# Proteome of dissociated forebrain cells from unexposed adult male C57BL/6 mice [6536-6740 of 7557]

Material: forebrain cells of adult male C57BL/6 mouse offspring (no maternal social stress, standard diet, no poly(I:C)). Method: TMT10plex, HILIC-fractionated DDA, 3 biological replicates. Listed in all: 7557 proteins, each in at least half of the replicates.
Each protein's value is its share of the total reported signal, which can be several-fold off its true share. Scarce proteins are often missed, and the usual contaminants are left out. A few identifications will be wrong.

{"gene": "Cdipt", "share (ppm)": 7}
{"gene": "Clec2d", "share (ppm)": 7}
{"gene": "Stk25", "share (ppm)": 6.9}
{"gene": "Yif1a", "share (ppm)": 6.9}
{"gene": "Rbms2", "share (ppm)": 6.9}
{"gene": "Peak1", "share (ppm)": 6.9}
{"gene": "Miga1", "share (ppm)": 6.9}
{"gene": "Q8BN57", "share (ppm)": 6.9}
{"gene": "Sin3b", "share (ppm)": 6.9}
{"gene": "Arhgef5", "share (ppm)": 6.9}
{"gene": "Sirt1", "share (ppm)": 6.9}
{"gene": "Ndufaf5", "share (ppm)": 6.9}
{"gene": "Wdr59", "share (ppm)": 6.9}
{"gene": "Rundc1", "share (ppm)": 6.9}
{"gene": "2200002D01Rik", "share (ppm)": 6.9}
{"gene": "Vwa1", "share (ppm)": 6.9}
{"gene": "Tle5", "share (ppm)": 6.9}
{"gene": "Bms1", "share (ppm)": 6.8}
{"gene": "Spata6l", "share (ppm)": 6.8}
{"gene": "Rab30", "share (ppm)": 6.8}
{"gene": "Tmem62", "share (ppm)": 6.8}
{"gene": "Nrxn2", "share (ppm)": 6.8}
{"gene": "Krit1", "share (ppm)": 6.8}
{"gene": "Jakmip2", "share (ppm)": 6.8}
{"gene": "Scn3b", "share (ppm)": 6.8}
{"gene": "Elmo3", "share (ppm)": 6.8}
{"gene": "Ncf4", "share (ppm)": 6.7}
{"gene": "Gfod2", "share (ppm)": 6.7}
{"gene": "Kdm6a/Uty", "share (ppm)": 6.7}
{"gene": "Tbc1d9", "share (ppm)": 6.7}
{"gene": "Cacul1", "share (ppm)": 6.7}
{"gene": "Mthfd2l", "share (ppm)": 6.7}
{"gene": "Adck5", "share (ppm)": 6.7}
{"gene": "Eya3", "share (ppm)": 6.7}
{"gene": "Bnip2", "share (ppm)": 6.7}
{"gene": "Gng7", "share (ppm)": 6.7}
{"gene": "Kdm1b", "share (ppm)": 6.7}
{"gene": "Aven", "share (ppm)": 6.7}
{"gene": "Wdfy2", "share (ppm)": 6.7}
{"gene": "Ckm", "share (ppm)": 6.7}
{"gene": "Uggt2", "share (ppm)": 6.7}
{"gene": "Med25", "share (ppm)": 6.7}
{"gene": "Dph7", "share (ppm)": 6.7}
{"gene": "Vmp1", "share (ppm)": 6.7}
{"gene": "Taf10", "share (ppm)": 6.7}
{"gene": "Spats2l", "share (ppm)": 6.7}
{"gene": "Vsir", "share (ppm)": 6.7}
{"gene": "Syngr2", "share (ppm)": 6.6}
{"gene": "Bcl7c", "share (ppm)": 6.6}
{"gene": "Tnip2", "share (ppm)": 6.6}
{"gene": "Cys1", "share (ppm)": 6.6}
{"gene": "Ppp1r16b", "share (ppm)": 6.6}
{"gene": "Ak9", "share (ppm)": 6.6}
{"gene": "Naa10", "share (ppm)": 6.6}
{"gene": "Ahsa2", "share (ppm)": 6.6}
{"gene": "Ly6h", "share (ppm)": 6.6}
{"gene": "Kif6", "share (ppm)": 6.6}
{"gene": "Nosip", "share (ppm)": 6.6}
{"gene": "Cuedc1", "share (ppm)": 6.6}
{"gene": "Als2cl", "share (ppm)": 6.6}
{"gene": "R3hdm1", "share (ppm)": 6.6}
{"gene": "Gpx3/Gpx5", "share (ppm)": 6.6}
{"gene": "Lrrc8b", "share (ppm)": 6.6}
{"gene": "Yipf6", "share (ppm)": 6.5}
{"gene": "Map2k3", "share (ppm)": 6.5}
{"gene": "Nek3", "share (ppm)": 6.5}
{"gene": "Cript", "share (ppm)": 6.5}
{"gene": "Plekhh2", "share (ppm)": 6.5}
{"gene": "N4bp3", "share (ppm)": 6.5}
{"gene": "Mapk12", "share (ppm)": 6.5}
{"gene": "Shh/Ihh", "share (ppm)": 6.5}
{"gene": "Msrb3", "share (ppm)": 6.5}
{"gene": "Gng12", "share (ppm)": 6.5}
{"gene": "Tvp23b", "share (ppm)": 6.5}
{"gene": "Ralgps2", "share (ppm)": 6.5}
{"gene": "Wdr20", "share (ppm)": 6.5}
{"gene": "Znf280d", "share (ppm)": 6.5}
{"gene": "Nsd1", "share (ppm)": 6.5}
{"gene": "Wiz", "share (ppm)": 6.5}
{"gene": "Tjap1", "share (ppm)": 6.5}
{"gene": "Larp4b", "share (ppm)": 6.4}
{"gene": "Gpat3", "share (ppm)": 6.4}
{"gene": "Cdc42ep2", "share (ppm)": 6.4}
{"gene": "Adipor1", "share (ppm)": 6.4}
{"gene": "Plekhm2", "share (ppm)": 6.4}
{"gene": "Wdr53", "share (ppm)": 6.4}
{"gene": "Nop14", "share (ppm)": 6.4}
{"gene": "Ric1", "share (ppm)": 6.4}
{"gene": "Paqr4", "share (ppm)": 6.4}
{"gene": "Ei24", "share (ppm)": 6.4}
{"gene": "S1pr5", "share (ppm)": 6.4}
{"gene": "Ankzf1", "share (ppm)": 6.4}
{"gene": "Pno1", "share (ppm)": 6.4}
{"gene": "Rwdd2a", "share (ppm)": 6.4}
{"gene": "Slc26a7", "share (ppm)": 6.4}
{"gene": "Dgcr8", "share (ppm)": 6.4}
{"gene": "Apcdd1", "share (ppm)": 6.4}
{"gene": "Mak16", "share (ppm)": 6.4}
{"gene": "Znf24", "share (ppm)": 6.4}
{"gene": "Ntmt1", "share (ppm)": 6.4}
{"gene": "Ppp4r1", "share (ppm)": 6.4}
{"gene": "Ss18l1", "share (ppm)": 6.4}
{"gene": "Matk", "share (ppm)": 6.3}
{"gene": "Vps13b", "share (ppm)": 6.3}
{"gene": "Sos2", "share (ppm)": 6.3}
{"gene": "Q9CYS6", "share (ppm)": 6.3}
{"gene": "Tep1", "share (ppm)": 6.3}
{"gene": "Arl15", "share (ppm)": 6.3}
{"gene": "Kcna3", "share (ppm)": 6.3}
{"gene": "Coq4", "share (ppm)": 6.3}
{"gene": "Sox1", "share (ppm)": 6.3}
{"gene": "Plce1", "share (ppm)": 6.3}
{"gene": "Cstf2t", "share (ppm)": 6.2}
{"gene": "Cdc123", "share (ppm)": 6.2}
{"gene": "Agt", "share (ppm)": 6.2}
{"gene": "Creg1", "share (ppm)": 6.2}
{"gene": "Fbrsl1", "share (ppm)": 6.2}
{"gene": "Bbs5", "share (ppm)": 6.2}
{"gene": "Rflnb", "share (ppm)": 6.2}
{"gene": "Traf6", "share (ppm)": 6.2}
{"gene": "Derl2", "share (ppm)": 6.2}
{"gene": "Brd7", "share (ppm)": 6.2}
{"gene": "Rgs14", "share (ppm)": 6.2}
{"gene": "Elac1", "share (ppm)": 6.2}
{"gene": "Ttc39c", "share (ppm)": 6.2}
{"gene": "Camp", "share (ppm)": 6.2}
{"gene": "Slc2a12", "share (ppm)": 6.2}
{"gene": "Cyp2s1", "share (ppm)": 6.2}
{"gene": "Txnip", "share (ppm)": 6.2}
{"gene": "Klhl22", "share (ppm)": 6.2}
{"gene": "Snx19", "share (ppm)": 6.2}
{"gene": "Neurl4", "share (ppm)": 6.2}
{"gene": "Rrp8", "share (ppm)": 6.2}
{"gene": "Shc1", "share (ppm)": 6.2}
{"gene": "Cul7", "share (ppm)": 6.1}
{"gene": "Slc19a3", "share (ppm)": 6.1}
{"gene": "Ssbp3", "share (ppm)": 6.1}
{"gene": "Med10", "share (ppm)": 6.1}
{"gene": "Cep95", "share (ppm)": 6.1}
{"gene": "Cdadc1", "share (ppm)": 6.1}
{"gene": "Dis3l", "share (ppm)": 6.1}
{"gene": "Ccpg1", "share (ppm)": 6.1}
{"gene": "Ppil6", "share (ppm)": 6.1}
{"gene": "Nedd1", "share (ppm)": 6.1}
{"gene": "Glrx2", "share (ppm)": 6.1}
{"gene": "Trabd", "share (ppm)": 6.1}
{"gene": "Cenpa", "share (ppm)": 6}
{"gene": "Plppr1", "share (ppm)": 6}
{"gene": "Traf2", "share (ppm)": 6}
{"gene": "Gprc5c", "share (ppm)": 6}
{"gene": "Unc93b1", "share (ppm)": 6}
{"gene": "Mrpl41", "share (ppm)": 6}
{"gene": "Tprn", "share (ppm)": 6}
{"gene": "Magee1", "share (ppm)": 6}
{"gene": "Ypel5", "share (ppm)": 6}
{"gene": "Ext2", "share (ppm)": 6}
{"gene": "Pwwp4a", "share (ppm)": 6}
{"gene": "Ccdc97", "share (ppm)": 6}
{"gene": "Trappc14", "share (ppm)": 6}
{"gene": "Rpp40", "share (ppm)": 6}
{"gene": "Mroh1", "share (ppm)": 6}
{"gene": "Glt8d1", "share (ppm)": 6}
{"gene": "Ccnc", "share (ppm)": 6}
{"gene": "Tomm22", "share (ppm)": 6}
{"gene": "Tprkb", "share (ppm)": 6}
{"gene": "Slc15a4", "share (ppm)": 5.9}
{"gene": "Ranbp10", "share (ppm)": 5.9}
{"gene": "Kif9", "share (ppm)": 5.9}
{"gene": "Thbs1", "share (ppm)": 5.9}
{"gene": "Ccdc92b", "share (ppm)": 5.9}
{"gene": "Hdac8", "share (ppm)": 5.9}
{"gene": "Cpt1b", "share (ppm)": 5.9}
{"gene": "Fbh1", "share (ppm)": 5.9}
{"gene": "Elmod1", "share (ppm)": 5.9}
{"gene": "Trarg1", "share (ppm)": 5.9}
{"gene": "Ubxn10", "share (ppm)": 5.9}
{"gene": "Ntrk2", "share (ppm)": 5.9}
{"gene": "Gpatch11", "share (ppm)": 5.9}
{"gene": "Atp7b", "share (ppm)": 5.9}
{"gene": "Tmbim6", "share (ppm)": 5.9}
{"gene": "Pip5k1a", "share (ppm)": 5.9}
{"gene": "Thap11", "share (ppm)": 5.9}
{"gene": "Rbck1", "share (ppm)": 5.9}
{"gene": "Maco1", "share (ppm)": 5.9}
{"gene": "Hlcs", "share (ppm)": 5.9}
{"gene": "Npdc1", "share (ppm)": 5.9}
{"gene": "E2f4", "share (ppm)": 5.9}
{"gene": "Csnk1e", "share (ppm)": 5.8}
{"gene": "Tdp1", "share (ppm)": 5.8}
{"gene": "Lrrk2", "share (ppm)": 5.8}
{"gene": "Mapk8ip1", "share (ppm)": 5.8}
{"gene": "Zfp292", "share (ppm)": 5.8}
{"gene": "Tgfb2", "share (ppm)": 5.8}
{"gene": "Irs2", "share (ppm)": 5.8}
{"gene": "Smim8", "share (ppm)": 5.8}
{"gene": "Usp40", "share (ppm)": 5.8}
{"gene": "Znf518a", "share (ppm)": 5.8}
{"gene": "Noc4l", "share (ppm)": 5.8}
{"gene": "Gadd45gip1", "share (ppm)": 5.8}
{"gene": "Znf281", "share (ppm)": 5.8}
{"gene": "Jmjd6", "share (ppm)": 5.8}
{"gene": "Plppr4", "share (ppm)": 5.8}
{"gene": "Polr3c", "share (ppm)": 5.8}
{"gene": "Slfn3", "share (ppm)": 5.8}
{"gene": "Cd151", "share (ppm)": 5.7}